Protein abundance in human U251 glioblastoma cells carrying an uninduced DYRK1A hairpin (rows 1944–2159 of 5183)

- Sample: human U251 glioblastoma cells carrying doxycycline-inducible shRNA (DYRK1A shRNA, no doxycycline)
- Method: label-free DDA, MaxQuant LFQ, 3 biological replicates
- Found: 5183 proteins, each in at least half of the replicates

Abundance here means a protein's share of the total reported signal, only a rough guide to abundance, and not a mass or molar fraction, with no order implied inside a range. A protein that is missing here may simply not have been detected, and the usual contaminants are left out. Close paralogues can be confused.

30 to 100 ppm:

| Gene | Description |
| --- | --- |
| AASDHPPT | L-aminoadipate-semialdehyde dehydrogenase-phosphopantetheinyl transferase |
| ABHD12 | Lysophosphatidylserine lipase ABHD12 |
| ACADSB | Short/branched chain specific acyl-CoA dehydrogenase, mitochondrial |
| ACTR10 | Actin-related protein 10 |
| ADAM9 | Disintegrin and metalloproteinase domain-containing protein 9 |
| ADD3 | Gamma-adducin |
| AIFM2 | Ferroptosis suppressor protein 1 |
| ANKRD17 | Ankyrin repeat domain-containing protein 17 |
| ARHGAP17 | Rho GTPase-activating protein 17 |
| ARHGEF2 | Rho guanine nucleotide exchange factor 2 |
| ARL1 | ADP-ribosylation factor-like protein 1 |
| ARL2BP | ADP-ribosylation factor-like protein 2-binding protein |
| ATAD1 | Outer mitochondrial transmembrane helix translocase |
| ATG3 | Ubiquitin-like-conjugating enzyme ATG3 |
| AXL | Tyrosine-protein kinase receptor UFO |
| BAX | Apoptosis regulator BAX |
| BCAT1 | Branched-chain-amino-acid aminotransferase, cytosolic |
| BCKDHA | 2-oxoisovalerate dehydrogenase subunit alpha, mitochondrial |
| BPNT2 | Golgi-resident adenosine 3',5'-bisphosphate 3'-phosphatase |
| BRD4 | Bromodomain-containing protein 4 |
| CAB39 | Calcium-binding protein 39 |
| CASK | Peripheral plasma membrane protein CASK |
| CD276 | CD276 antigen |
| CDC42BPB | Serine/threonine-protein kinase MRCK beta |
| CDK11B | Cyclin-dependent kinase 11B |
| CEP55 | Centrosomal protein of 55 kDa |
| CERT1 | Ceramide transfer protein |
| CIAO1 | Probable cytosolic iron-sulfur protein assembly protein CIAO1 |
| CIP2A | Protein CIP2A |
| CLASP1 | CLIP-associating protein 1 |
| COL11A1 | Collagen alpha-1(XI) chain |
| COL5A1 | Collagen alpha-1(V) chain |
| COPS7A | COP9 signalosome complex subunit 7a |
| COPZ1 | Coatomer subunit zeta-1 |
| COX6A1 | Cytochrome c oxidase subunit 6A1, mitochondrial |
| CPSF1 | Cleavage and polyadenylation specificity factor subunit 1 |
| CPSF7 | Cleavage and polyadenylation specificity factor subunit 7 |
| CTBP2 | C-terminal-binding protein 2 |
| CUL2 | Cullin-2 |
| CUL3 | Cullin-3 |
| CUL5 | Cullin-5 |
| CYB5A | Cytochrome b5 |
| CZIB | CXXC motif containing zinc binding protein |
| DARS2 | Aspartate--tRNA ligase, mitochondrial |
| DCAF7 | DDB1- and CUL4-associated factor 7 |
| DCK | Deoxycytidine kinase |
| DCTN3 | Dynactin subunit 3 |
| DCTN4 | Dynactin subunit 4 |
| DERL1 | Derlin-1 |
| DFFA | DNA fragmentation factor subunit alpha |
| DHX29 | ATP-dependent RNA helicase DHX29 |
| DIABLO | Diablo IAP-binding mitochondrial protein |
| DIS3L2 | DIS3-like exonuclease 2 |
| DNAAF5 | Dynein axonemal assembly factor 5 |
| DOCK1 | Dedicator of cytokinesis protein 1 |
| DRG2 | Developmentally-regulated GTP-binding protein 2 |
| DTD1 | D-aminoacyl-tRNA deacylase 1 |
| ECE1 | Endothelin-converting enzyme 1 |
| ECI1 | Enoyl-CoA delta isomerase 1, mitochondrial |
| EHBP1 | EH domain-binding protein 1 |
| EIF2B3 | Translation initiation factor eIF2B subunit gamma |
| EML1 | Echinoderm microtubule-associated protein-like 1 |
| ENSA | Alpha-endosulfine |
| EPHB2 | Ephrin type-B receptor 2 |
| EPN1 | Epsin-1 |
| ERAP1 | Endoplasmic reticulum aminopeptidase 1 |
| FBLIM1 | Filamin-binding LIM protein 1 |
| FDXR | NADPH:adrenodoxin oxidoreductase, mitochondrial |
| FERMT2 | Fermitin family homolog 2 |
| FKBP2 | Peptidyl-prolyl cis-trans isomerase FKBP2 |
| FKBP5 | Peptidyl-prolyl cis-trans isomerase FKBP5 |
| FXR2 | RNA-binding protein FXR2 |
| GIGYF2 | GRB10-interacting GYF protein 2 |
| GMPPA | Mannose-1-phosphate guanylyltransferase regulatory subunit alpha |
| GNL1 | Guanine nucleotide-binding protein-like 1 |
| GPM6B | Neuronal membrane glycoprotein M6-b |
| GSTM4 | Glutathione S-transferase Mu 4 |
| GTPBP4 | GTP-binding protein 4 |
| GYG1 | Glycogenin-1 |
| H1-4 | Histone H1.4 |
| HK2 | Hexokinase-2 |
| HNRNPLL | Heterogeneous nuclear ribonucleoprotein L-like |
| HSBP1 | Heat shock factor-binding protein 1 |
| HSPA4L | Heat shock 70 kDa protein 4L |
| IFT25 | Intraflagellar transport protein 25 homolog |
| IGFBP2 | Insulin-like growth factor-binding protein 2 |
| ITGB8 | Integrin beta-8 |
| KDM1A | Lysine-specific histone demethylase 1A |
| KIF11 | Kinesin-like protein KIF11 |
| KIF23 | Kinesin-like protein KIF23 |
| KIF4A | Chromosome-associated kinesin KIF4A |
| LIMS1 | LIM and senescent cell antigen-like-containing domain protein 1 |
| LMAN2L | VIP36-like protein |
| LPCAT1 | Lysophosphatidylcholine acyltransferase 1 |
| LPCAT2 | Lysophosphatidylcholine acyltransferase 2 |
| LSM2 | U6 snRNA-associated Sm-like protein LSm2 |
| LUC7L3 | Luc7-like protein 3 |
| MAGT1 | Dolichyl-diphosphooligosaccharide--protein glycosyltransferase subunit MAGT1 |
| MALT1 | Mucosa-associated lymphoid tissue lymphoma translocation protein 1 |
| MAP1S | Microtubule-associated protein 1S |
| ME2 | NAD-dependent malic enzyme, mitochondrial |
| MET | Hepatocyte growth factor receptor |
| METAP2 | Methionine aminopeptidase 2 |
| MICAL3 | [F-actin]-monooxygenase MICAL3 |
| MRPL58 | Large ribosomal subunit protein mL62 |
| MRTO4 | mRNA turnover protein 4 homolog |
| MT-CO1 | Cytochrome c oxidase subunit 1 |
| MTCL2 | Microtubule cross-linking factor 2 |
| MYCBP | c-Myc-binding protein |
| MYG1 | MYG1 exonuclease |
| NAA50 | N-alpha-acetyltransferase 50 |
| NCOA5 | Nuclear receptor coactivator 5 |
| NCOR1 | Nuclear receptor corepressor 1 |
| NDC80 | Kinetochore protein NDC80 homolog |
| NDUFA5 | NADH dehydrogenase [ubiquinone] 1 alpha subcomplex subunit 5 |
| NEXN | Nexilin |
| NFIX | Nuclear factor 1 X-type |
| NLN | Neurolysin, mitochondrial |
| NOL3 | Nucleolar protein 3 |
| NOP2 | 28S rRNA (cytosine(4447)-C(5))-methyltransferase |
| NUB1 | NEDD8 ultimate buster 1 |
| NUDCD2 | NudC domain-containing protein 2 |
| NUDCD3 | NudC domain-containing protein 3 |
| NUFIP2 | FMR1-interacting protein NUFIP2 |
| NUP188 | Nucleoporin NUP188 |
| NUP43 | Nucleoporin Nup43 |
| OGFOD1 | Prolyl 3-hydroxylase OGFOD1 |
| OSBPL10 | Oxysterol-binding protein-related protein 10 |
| OXCT1 | Succinyl-CoA:3-ketoacid coenzyme A transferase 1, mitochondrial |
| PALS2 | Protein PALS2 |
| PAPSS1 | Bifunctional 3'-phosphoadenosine 5'-phosphosulfate synthase 1 |
| PBK | Lymphokine-activated killer T-cell-originated protein kinase |
| PBXIP1 | Pre-B-cell leukemia transcription factor-interacting protein 1 |
| PCDH20 | Protocadherin-20 |
| PCYT2 | Ethanolamine-phosphate cytidylyltransferase |
| PDCD11 | Protein RRP5 homolog |
| PDCD6 | Programmed cell death protein 6 |
| PDE12 | 2',5'-phosphodiesterase 12 |
| PELO | Protein pelota homolog |
| PGAM5 | Serine/threonine-protein phosphatase PGAM5, mitochondrial |
| PGRMC2 | Membrane-associated progesterone receptor component 2 |
| PHF5A | PHD finger-like domain-containing protein 5A |
| PI4KA | Phosphatidylinositol 4-kinase alpha |
| PIK3R4 | Phosphoinositide 3-kinase regulatory subunit 4 |
| PMM2 | Phosphomannomutase 2 |
| PNPT1 | Polyribonucleotide nucleotidyltransferase 1, mitochondrial |
| POLDIP2 | Polymerase delta-interacting protein 2 |
| PPIH | Peptidyl-prolyl cis-trans isomerase H |
| PPP1R18 | Phostensin |
| PPP1R8 | Nuclear inhibitor of protein phosphatase 1 |
| PPP1R9B | Neurabin-2 |
| PRPF3 | U4/U6 small nuclear ribonucleoprotein Prp3 |
| PTRHD1 | Putative peptidyl-tRNA hydrolase PTRHD1 |
| PVR | Poliovirus receptor |
| PYCR2 | Pyrroline-5-carboxylate reductase 2 |
| RAB18 | Ras-related protein Rab-18 |
| RAPH1 | Ras association (RalGDS/AF-6) and pleckstrin homology domains 1 |
| RFC5 | Replication factor C subunit 5 |
| RNMT | mRNA cap guanine-N(7) methyltransferase |
| RPRD1B | Regulation of nuclear pre-mRNA domain-containing protein 1B |
| RRAGA/RRAGB | Ras-related GTP-binding protein A |
| RRP12 | RRP12-like protein |
| SART3 | Spliceosome associated factor 3, U4/U6 recycling protein |
| SCAMP1 | Secretory carrier-associated membrane protein 1 |
| SCPEP1 | Retinoid-inducible serine carboxypeptidase |
| SEH1L | Nucleoporin SEH1 |
| SF3B5 | Splicing factor 3B subunit 5 |
| SH3BP4 | SH3 domain-binding protein 4 |
| SH3KBP1 | SH3 domain-containing kinase-binding protein 1 |
| SHCBP1 | SHC SH2 domain-binding protein 1 |
| SLC12A2 | Solute carrier family 12 member 2 |
| SLC38A10 | Solute carrier family 38 member 10 |
| SPC24 | Kinetochore protein Spc24 |
| SPCS2 | Signal peptidase complex subunit 2 |
| SPTLC1 | Serine palmitoyltransferase 1 |
| SRGAP2 | SLIT-ROBO Rho GTPase-activating protein 2 |
| SRRM1 | Serine/arginine repetitive matrix protein 1 |
| SRSF10 | Serine/arginine-rich splicing factor 10 |
| SRSF11 | Serine/arginine-rich splicing factor 11 |
| SSU72 | RNA polymerase II subunit A C-terminal domain phosphatase SSU72 |
| STAMBP | STAM-binding protein |
| STAT2 | Signal transducer and activator of transcription 2 |
| STRN | Striatin |
| STX12 | Syntaxin-12 |
| STX7 | Syntaxin-7 |
| SUCLA2 | Succinate--CoA ligase [ADP-forming] subunit beta, mitochondrial |
| SVIL | Supervillin |
| SYNJ2 | Synaptojanin-2 |
| TAP1 | Antigen peptide transporter 1 |
| TASOR | Protein TASOR |
| TBC1D5 | TBC1 domain family member 5 |
| TBC1D9B | TBC1 domain family member 9B |
| TBCE | Tubulin-specific chaperone E |
| TCEAL3/TCEAL6/TCEAL5 | Transcription elongation factor A protein-like 3 |
| TOM1L2 | TOM1-like protein 2 |
| TP53 | Cellular tumor antigen p53 |
| TRADD | Tumor necrosis factor receptor type 1-associated DEATH domain protein |
| TRAM1 | Translocating chain-associated membrane protein 1 |
| TUBGCP2 | Gamma-tubulin complex component 2 |
| UAP1L1 | UDP-N-acetylhexosamine pyrophosphorylase-like protein 1 |
| UBXN4 | UBX domain-containing protein 4 |
| UFC1 | Ubiquitin-fold modifier-conjugating enzyme 1 |
| UQCR10 | Cytochrome b-c1 complex subunit 9 |
| UQCRQ | Cytochrome b-c1 complex subunit 8 |
| USP24 | Ubiquitin carboxyl-terminal hydrolase 24 |
| VPS18 | Vacuolar protein sorting-associated protein 18 homolog |
| VPS45 | Vacuolar protein sorting-associated protein 45 |
| WASHC2A | WASH complex subunit 2A |
| WASHC4 | WASH complex subunit 4 |
| WDR18 | WD repeat-containing protein 18 |
| XPOT | Exportin-T |
| YLPM1 | YLP motif-containing protein 1 |
| ZC3H15 | Zinc finger CCCH domain-containing protein 15 |
| ZNF326 | DBIRD complex subunit ZNF326 |
| ZNF638 | Zinc finger protein 638 |
| ZRANB2 | Zinc finger Ran-binding domain-containing protein 2 |